# Idh3b Isocitric dehydrogenase subunit beta in Drosophila melanogaster

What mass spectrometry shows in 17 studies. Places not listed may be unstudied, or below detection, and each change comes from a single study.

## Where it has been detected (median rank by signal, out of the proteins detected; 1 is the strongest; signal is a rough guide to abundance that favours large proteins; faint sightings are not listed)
- flight muscle  rank 60 of 2200 (1 study)
- whole body  rank 120 of 4300 (2 studies, 93 to 160)
- head  rank 160 of 5300 (3 studies, 150 to 170)
- prepupa  rank 290 of 6900 (1 study)
- larva  rank 330 of 5100 (2 studies, 170 to 500)
- female reproductive tract  rank 290 of 1700 (1 study)
- testis  rank 550 of 5700 (1 study)
- embryo  rank 360 of 1600 (1 study)
- midgut  rank 480 of 1900 (2 studies, 450 to 520)
- S2 cells  rank 590 of 1400 (1 study)
- male accessory gland  rank 650 of 1500 (1 study)
- S2 cells (Drosophila melanogaster with Cricket paralysis virus)  rank 630 of 1400 (1 study)

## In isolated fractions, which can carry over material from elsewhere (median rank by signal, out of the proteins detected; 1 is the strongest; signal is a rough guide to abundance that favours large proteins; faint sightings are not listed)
- brain, mitochondria  rank 100 of 2000 (1 study)
- L2-4 cells, membranes  rank 420 of 3900 (1 study)
- L2-4 cells, soluble nuclear extract  rank 550 of 3800 (1 study)
- L2-4 cells, final pellet  rank 730 of 3300 (1 study)
- L2-4 cells, chromatin  rank 920 of 3400 (1 study)

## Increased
- fat body of third instar Drosophila melanogaster larvae; POLγ exonuclease-deficient mtDNA mutator vs tamas wild-type control: 1.6-fold (n=4)
- dissected guts of adult male Drosophila melanogaster; P. entomophila infection (6 h) vs uninfected: 2.1-fold (n=5)
- dissected guts of adult male Drosophila melanogaster; P. entomophila infection (16 h) vs uninfected: 2.3-fold (n=5)
- dissected guts of adult female Drosophila melanogaster; P. entomophila infection (16 h) vs uninfected: 2.6-fold (n=5)

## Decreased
- indirect flight muscles of adult Drosophila melanogaster; salm knockdown vs wild type: 2.7-fold (n=2)

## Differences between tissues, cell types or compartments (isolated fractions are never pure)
- Drosophila melanogaster; jump muscle vs flight muscle: 11-fold lower (n=2)